**Protein abundance in Synechocystis sp. PCC 6803 cells grown under artificial day-night cycles (rows 1–191 of 1534)**

Synechocystis sp. PCC 6803 is a unicellular freshwater cyanobacterium used as a model for oxygenic photosynthesis. Cells were grown in a CO2-enriched turbidostat photobioreactor under a sinusoidal light day and a dark night, then sampled at five points from 1 h before sunrise to 1 h after sunset. Whole-cell lysates were digested and measured by label-free shotgun proteomics, and the time points are pooled here to describe the overall proteome.

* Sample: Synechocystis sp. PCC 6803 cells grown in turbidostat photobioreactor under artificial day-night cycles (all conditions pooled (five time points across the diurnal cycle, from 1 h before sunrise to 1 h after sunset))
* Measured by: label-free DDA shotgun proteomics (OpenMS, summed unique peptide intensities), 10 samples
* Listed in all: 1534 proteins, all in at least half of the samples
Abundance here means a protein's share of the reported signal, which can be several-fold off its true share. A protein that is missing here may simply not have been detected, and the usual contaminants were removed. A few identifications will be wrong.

gene_or_accession,protein_name,share (ppm)
cpcA,C-phycocyanin alpha subunit,140000
apcA,Allophycocyanin alpha chain,53000
cpcB,C-phycocyanin beta subunit,51000
apcB,Allophycocyanin beta chain,41000
atpD,ATP synthase subunit beta,28000
tuf,Elongation factor Tu,25000
cpcC1,"Phycobilisome 32.1 kDa linker polypeptide, phycocyanin-associated, rod 1",15000
apcE,Phycobiliprotein ApcE,13000
cbbL,Ribulose bisphosphate carboxylase large chain,13000
cbbS,Ribulose bisphosphate carboxylase small subunit,13000
cpcC2,"Phycobilisome 32.1 kDa linker polypeptide, phycocyanin-associated, rod 2",12000
atpA,ATP synthase subunit alpha,12000
groEL1,Chaperonin GroEL 1,12000
glnA,Glutamine synthetase,10000
cpcG,Phycobilisome rod-core linker polypeptide CpcG,10000
gap2,Glyceraldehyde-3-phosphate dehydrogenase 2,8600
rplL,Large ribosomal subunit protein bL12,8400
sodB,Superoxide dismutase [Fe],8100
sll1070,,7800
psaC,Photosystem I iron-sulfur center,7500
groEL2,Chaperonin GroEL 2,7500
psbO,Photosystem II extrinsic protein O,6800
cpcD,"Phycobilisome 8.9 kDa linker polypeptide, phycocyanin-associated, rod",6400
slr1963,Orange carotenoid-binding protein,5800
trxA,Thioredoxin,5700
apcC,"Phycobilisome 7.8 kDa linker polypeptide, allophycocyanin-associated, core",5500
psaD,Photosystem I reaction center subunit II,5000
psbV,Photosystem II extrinsic protein V,5000
psbU,Photosystem II extrinsic protein U,4700
sll1130,Sll1130 protein,4600
dnaK2,Chaperone protein DnaK2,4300
fusA,Elongation factor G 1,4200
glnB,Nitrogen regulatory protein P-II,4000
sll1873,Sll1873 protein,4000
rplA,Large ribosomal subunit protein uL1,3700
petE,Plastocyanin,3700
slr1198,Rehydrin,3600
psbC,Photosystem II CP43 reaction center protein,3600
psaA,Photosystem I P700 chlorophyll a apoprotein A1,3600
pnp,Polyribonucleotide nucleotidyltransferase,3500
serA,D-3-phosphoglycerate dehydrogenase,3500
petH,Ferredoxin--NADP reductase,3400
ilvC,Ketol-acid reductoisomerase (NADP(+)),3300
sll1721,,3200
eno,Enolase,3100
slr2094,"D-fructose 1,6-bisphosphatase class 2/sedoheptulose 1,7-bisphosphatase",3000
rpoC2,DNA-directed RNA polymerase subunit beta',3000
pgk,Phosphoglycerate kinase,3000
gnd,"6-phosphogluconate dehydrogenase, decarboxylating",2900
prk,Phosphoribulokinase,2800
apcD,Allophycocyanin subunit alpha-B,2800
sll0359,Sll0359 protein,2800
rpoB,DNA-directed RNA polymerase subunit beta,2700
slr0244,Slr0244 protein,2700
tig,Trigger factor,2600
sll0020,,2400
tsf,Elongation factor Ts,2400
psbQ,CyanoQ,2300
psbB,Photosystem II CP47 reaction center protein,2300
ccmM,Carboxysome assembly protein CcmM,2300
sll1559,Soluble hydrogenase 42 kD subunit,2200
argG,Argininosuccinate synthase,2200
rplR,Large ribosomal subunit protein uL18,2200
psaE,Photosystem I reaction center subunit IV,2200
lexA,Transcription regulator LexA,2100
petA,Cytochrome f,2100
sll1841,,2100
sll0430,,2000
slr1722,,2000
sll1762,Sll1762 protein,2000
sll0576,HrEpiB,1900
groES,Co-chaperonin GroES,1900
rpoA,DNA-directed RNA polymerase subunit alpha,1900
slr0552,Slr0552 protein,1800
rpsG,Small ribosomal subunit protein uS7,1800
sll1343,,1800
rplC,Large ribosomal subunit protein uL3,1800
vipp1,Membrane-associated protein Vipp1,1700
ahcY,Adenosylhomocysteinase,1700
psb28,Photosystem II reaction center Psb28 protein,1700
carB,Carbamoyl phosphate synthase large chain,1700
slr0559,,1700
gltB,Ferredoxin-dependent glutamate synthase 1,1700
rplE,Large ribosomal subunit protein uL5,1700
adk1,Adenylate kinase 1,1600
acnB,Aconitate hydratase B,1600
sll1621,Peroxiredoxin sll1621,1600
slr0483,Slr0483 protein,1600
slr1751,,1600
hemB,Delta-aminolevulinic acid dehydratase,1600
sll1536,,1500
rplJ,Large ribosomal subunit protein uL10,1500
sll0408,Putative thylakoid lumen peptidyl-prolyl cis-trans isomerase sll0408,1500
slr1855,Slr1855 protein,1500
mrgA,Protein MrgA,1500
ilvD,Dihydroxy-acid dehydratase,1400
rplF,Large ribosomal subunit protein uL6,1400
slr1020,,1400
apcF,Allophycocyanin subunit beta-18,1400
psaF,Photosystem I reaction center subunit III,1400
hemL,"Glutamate-1-semialdehyde 2,1-aminomutase",1300
slr0794,Cation or drug efflux system protein,1300
pgi,Glucose-6-phosphate isomerase,1300
nrtC,Nitrate import ATP-binding protein NrtC,1300
gatA,Glutamyl-tRNA(Gln) amidotransferase subunit A,1300
slr1251,Peptidyl-prolyl cis-trans isomerase slr1251,1300
drgA,Protein DrgA,1300
slr0924,Slr0924 protein,1300
slr0288,,1300
frr,Ribosome-recycling factor,1300
fusB,Elongation factor G 2,1300
sll0822,Sll0822 protein,1200
hup,DNA-binding protein HU,1200
atpH,ATP synthase subunit delta,1200
slr1617,Slr1617 protein,1200
slr0172,,1200
sll0726,,1200
gpx2,Hydroperoxy fatty acid reductase Gpx2,1200
slr1506,Slr1506 protein,1200
slr1128,Uncharacterized protein slr1128,1200
gltS,Ferredoxin-dependent glutamate synthase 2,1200
rpsH,Small ribosomal subunit protein uS8,1200
atpG,ATP synthase gamma chain,1100
rplI,Large ribosomal subunit protein bL9,1100
rps1A,Small ribosomal subunit protein bS1A,1100
hemC,Porphobilinogen deaminase,1100
clpR,Putative ATP-dependent Clp protease proteolytic subunit-like,1100
opcA,Putative OxPP cycle protein OpcA,1100
ccmK2,Carboxysome shell protein CcmK2,1100
infB,Translation initiation factor IF-2,1100
hemH,Ferrochelatase,1100
ppa,Inorganic pyrophosphatase,1100
rplO,Large ribosomal subunit protein uL15,1100
slr1780,Ycf54-like protein,1100
gmk,Guanylate kinase,1000
glgC,Glucose-1-phosphate adenylyltransferase,1000
glgB,"1,4-alpha-glucan branching enzyme GlgB",1000
rplN,Large ribosomal subunit protein uL14,1000
slr0063,,1000
rpsD,Small ribosomal subunit protein uS4,1000
dapL,LL-diaminopimelate aminotransferase,1000
sll0529,Sll0529 protein,1000
rpsT,Small ribosomal subunit protein bS20,990
argC,N-acetyl-gamma-glutamyl-phosphate reductase,960
rpmC,Large ribosomal subunit protein uL29,950
pheT,Phenylalanine--tRNA ligase beta subunit,940
metK,S-adenosylmethionine synthase,940
glyA,Serine hydroxymethyltransferase,920
slr1944,Slr1944 protein,910
hemF,Oxygen-dependent coproporphyrinogen-III oxidase,910
slr1160,Slr1160 protein,900
petC2,Cytochrome b6-f complex iron-sulfur subunit 2,900
rpoC1,DNA-directed RNA polymerase subunit gamma,900
slr0793,Slr0793 protein,890
fbaA,Fructose-bisphosphate aldolase class 2,890
purH,Bifunctional purine biosynthesis protein PurH,880
rpsE,Small ribosomal subunit protein uS5,880
sll1561,,880
rplM,Large ribosomal subunit protein uL13,870
sll1294,,870
rplT,Large ribosomal subunit protein bL20,870
sll1106,Sll1106 protein,860
tal,Transaldolase,850
sll1785,Sll1785 protein,840
sepF,Cell division protein SepF,840
purA,Adenylosuccinate synthetase,830
aspS,Aspartate--tRNA(Asp/Asn) ligase,830
bfrA,Bacterial ferritin,830
comB,Probable 2-phosphosulfolactate phosphatase,820
slr0821,Putative sulfur carrier protein slr0821,820
dxr,1-deoxy-D-xylulose 5-phosphate reductoisomerase,810
grpE,Protein GrpE,810
slr0161,,810
ftsZ,Cell division protein FtsZ,790
leuS,Leucine--tRNA ligase,790
gap1,Glyceraldehyde-3-phosphate dehydrogenase 1,790
sll1654,Universal stress protein Sll1654,790
sir,Sulfite reductase [ferredoxin],780
sll0180,Sll0180 protein,780
sll1027,,770
sll1583,,760
rpsB,Small ribosomal subunit protein uS2,760
slr0743,,760
slr0729,Thylakoid-associated protein slr0729,760
sll0837,Sll0837 protein,760
hemE,Uroporphyrinogen decarboxylase,750
rpsC,Small ribosomal subunit protein uS3,750
slr1367,,750
sll0735,Sll0735 protein,750
rpiA,Ribose-5-phosphate isomerase A,740
aroC,Chorismate synthase,740

The phycobilisome, the light-harvesting antenna of cyanobacteria, dominates the top of the list: phycocyanin (CpcA, CpcB), allophycocyanin (ApcA, ApcB) and several of their linker polypeptides. Close behind are ATP synthase subunits, elongation factor Tu, both RuBisCO subunits, GroEL chaperonins and photosystem I and II proteins. Because samples span day and night, these values average over the diurnal cycle. Values are each protein's share of total measured intensity, not absolute amounts. The ten samples are two per time point, all taken from a single cultivation.